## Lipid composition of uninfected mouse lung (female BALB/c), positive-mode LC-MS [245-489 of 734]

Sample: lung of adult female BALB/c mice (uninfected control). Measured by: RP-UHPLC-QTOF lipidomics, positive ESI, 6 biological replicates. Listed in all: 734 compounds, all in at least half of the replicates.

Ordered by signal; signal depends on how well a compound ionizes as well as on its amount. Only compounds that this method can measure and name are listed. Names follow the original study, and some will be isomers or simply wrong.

- TG 16:0_18:4_18:1
- PC 40:5
- PS 18:0_20:3
- Cer 18:1;O2/24:1
- FA 20:3
- Cer 18:2;O2/24:0
- PE 38:6
- PS 18:0_22:5
- PC 18:1_22:6
- TG 16:0_16:1_20:4
- PE O-18:1_22:5
- PS 22:6_18:0
- PC 20:0_18:2
- PC 18:0_20:2
- TG 16:0_16:0_22:6
- PC 20:1_18:1
- PE O-18:0_22:6
- TG 20:4_16:0_18:1
- MG 18:1
- PS 22:6_18:1
- TG 14:0_22:5_18:0
- SM 18:2;O2/22:0
- PS 20:3_22:6
- TG 16:0_16:0_22:5
- LPE 22:6
- Cer 18:1;O2/24:0
- FA 20:0
- PE 23:0_13:1
- PE 18:0_18:1
- PE 16:0_18:2
- PE 18:0_22:5
- FAHFA 2:0/20:2
- TG 18:1_18:1_20:1
- PC 40:4
- TG 18:1_22:2_16:0
- TG 18:1_20:1_18:1
- TG 18:1_18:2_20:0
- DG 18:1_18:1
- DG 16:0_18:1
- TG 18:2_20:4_16:0
- TG 18:2_20:1_18:2 or TG 18:1_20:3_18:1
- TG 16:0_18:1_20:5
- TG 16:1_16:0_18:3
- TG 18:2_14:1_18:1
- TG 18:2_16:0_16:2
- TG 18:2_14:0_18:2
- TG 18:0_20:2_18:3
- DG 18:1_18:3
- TG 18:1_16:2_16:1
- TG 16:1_16:2_18:1
- TG 14:0_18:1_18:3
- TG 18:2_16:1_16:1
- TG 14:0_18:2_18:2
- PC O-34:2
- TG 18:3_16:0_16:1
- PC 18:2_14:0
- TG 20:4_16:0_18:2
- LPC 18:3
- PC O-38:4
- PE 40:8
- PE O-18:2_18:2
- TG 18:1_18:2_20:4
- TG 20:4_18:2_16:0
- TG 18:1_18:1_20:5
- DG 18:2_18:2
- FAHFA 2:0/18:2
- TG 16:0_18:2_22:5
- TG 18:1_20:2_18:1
- PC 34:3
- TG 16:0_20:1_20:3
- TG 18:1_20:3_18:0
- PC 33:0
- TG 18:2_20:0_18:2
- TG 16:0_22:2_18:2
- TG 18:1_18:1_20:2
- TG 16:0_20:2_20:2
- TG 18:1_20:1_18:2
- BMP 18:2_18:2
- Cer 18:1;O2/16:0
- Cer 16:0;O2/18:1
- TG 20:2_18:2_18:0
- TG 16:1_18:2_18:2
- TG 22:6_16:1_16:0
- TG 16:1_22:5_16:1
- PC O-37:6
- MG 22:3
- PE O-18:4_22:4
- TG 20:5_18:2_16:0
- TG 20:3_20:1_16:0
- TG 20:4_16:1_18:2
- TG 20:2_16:0_20:2
- TG 20:4_18:1_18:2 or TG 22:5_18:2_16:0
- CAR 18:1
- FA 22:4
- PE 16:0_20:5
- PC 35:1
- TG 16:1_16:1_22:5
- TG 16:0_18:2_18:3
- PC 38:6
- PS 42:6
- SM 18:0;O2/24:1
- PE O-18:1_18:1
- PE O-16:1_20:1
- FA 22:0
- TG 18:2_18:3_20:1
- PE 18:0_22:4
- DG 18:0_22:6
- TG 20:4_18:1_18:0
- TG 20:4_18:0_18:1
- PE 40:3
- TG 18:2_18:1_18:4
- SM 18:2;O2/16:0
- PE 18:1_18:2
- TG 22:5_18:0_16:0
- TG 16:0_20:3_20:3
- TG 18:2_18:3_18:2
- TG 18:3_18:3_18:1
- TG 18:2_18:2_18:3
- DG 18:1_22:6
- PE 18:2_18:1
- PC 30:1
- TG 18:3_18:2_18:2
- PE O-18:0_20:4
- PC 35:2
- PG 16:0_16:0
- BMP 16:0_16:0
- TG 16:0_12:0_18:1
- TG 16:0_18:1_12:0
- PC 38:1
- TG 14:1_16:0_16:0
- PE 36:4
- TG 14:0_18:1_14:0
- TG 18:1_18:1_20:3
- TG 14:0_16:0_16:1
- PE O-18:2_22:5
- TG 14:0_14:0_18:1
- TG 16:1_16:0_14:0
- PE O-18:1_22:4
- PS 42:9
- PE O-16:1_24:4
- TG 14:0_16:0_18:3
- TG 14:0_16:1_18:2
- PG 16:0_22:6
- TG 14:0_18:2_16:1
- TG 14:0_16:2_18:1
- PC 40:8
- TG 14:0_18:3_16:0
- TG 16:1_16:2_16:0
- PS 16:0_20:4
- TG 16:1_16:1_16:1
- TG 18:2_14:1_16:0
- PE O-16:1_18:2
- TG 16:1_18:1_14:1
- TG 16:1_18:2_14:0
- TG 18:2_14:0_16:1
- CAR 18:0
- Cer 18:2;O2/24:1 or Cer 18:1;O2/24:2
- PI 16:1_18:2
- TG 18:2_16:1_14:0
- LPC 22:6
- TG 20:3_18:2_20:3
- TG 18:0_20:4_20:4
- TG 22:6_18:2_18:0
- FA 18:0;O
- TG 22:6_18:1_18:1
- TG 22:6_18:2_18:1
- TG 22:5_16:0_20:4
- TG 16:0_20:4_22:5
- TG 16:0_20:3_22:6
- TG 18:1_20:4_20:3
- TG 18:2_22:5_18:2
- TG 18:1_20:4_20:4
- PC O-34:0
- FA 28:7
- TG 16:0_16:0_20:4
- PE O-18:2_18:1
- HexCer 18:1;O2/24:1
- PC 40:7
- TG 18:0_12:0_18:0
- TG 16:0_16:0_16:0
- TG 18:0_18:0_18:1
- Cer 18:1;O2/22:0
- TG 15:0_16:0_17:0
- TG 16:0_14:0_18:0
- TG 22:5_18:1_18:1
- TG 15:0_15:0_18:0
- TG 17:0_14:0_17:0
- TG 17:1_17:1_17:1
- PC 20:0_16:0
- PE 38:5
- DG 18:0_20:3
- LPC 16:1
- PE 18:0_20:3
- PG 18:0_18:2
- DG 18:1_20:3
- Cer 18:1;O2/25:1
- DG 18:0_22:5
- DG 20:1_20:4
- PG 16:0_20:4
- PE O-20:1_22:6
- FA 15:0
- TG 17:1_16:1_18:1
- TG 18:1_20:0_18:1
- DG 16:0_22:4
- TG 16:1_18:1_17:1
- DG 18:1_22:4
- PE O-16:1_20:5
- PS 18:0_22:4
- BMP 16:0_20:4
- PC 40:2
- TG 16:0_14:0_16:0
- FA 16:0;O
- TG 16:0_17:0_13:0
- TG 16:0_15:0_15:0
- TG 14:0_16:0_16:0
- PG 18:1_18:1
- PE 42:8
- DG 20:4_20:4
- DG 18:2_22:6
- SM 18:0;O2/18:0
- TG 18:1_17:0_16:2
- SM 18:2;O2/20:0
- TG 14:0_14:0_18:0
- TG 16:0_16:0_14:0
- PC 38:4
- PC 37:4
- PC 39:0
- SM 18:1;O2/15:0
- Cer 18:0;O2/23:0
- SM 18:2;O2/24:0
- PE O-18:2_20:5
- DG 16:0_16:1
- PC O-36:1
- SM 18:1;O2/21:0
- PC O-40:7
- PE 42:7
- DG 18:2_18:3
- DG 18:0_22:4
- PC 28:0
- PC 42:4
- TG 18:1_18:1_20:0
- FA 21:0
- TG 16:0_17:1_16:0
- TG 4:0_18:0_16:1
- SPB 18:1;O2